## Equus caballus LYPLAL1, lysophospholipase-like 1

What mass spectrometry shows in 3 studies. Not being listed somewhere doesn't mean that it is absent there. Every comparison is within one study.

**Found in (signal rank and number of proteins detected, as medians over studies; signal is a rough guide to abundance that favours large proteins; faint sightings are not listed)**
  left ventricle | no. 990 of 3600 (2 studies, 720 to 1200)
  right atrium | no. 1000 of 3900 (2 studies, 770 to 1300)
  left atrium | no. 1200 of 3800 (2 studies, 850 to 1500)
  right ventricle | no. 1300 of 4600 (1 study)
  common digital extensor tendon | no. 2300 of 3800 (1 study)
  superficial digital flexor tendon | no. 2700 of 4600 (1 study)
  deep digital flexor tendon | no. 2700 of 3900 (1 study)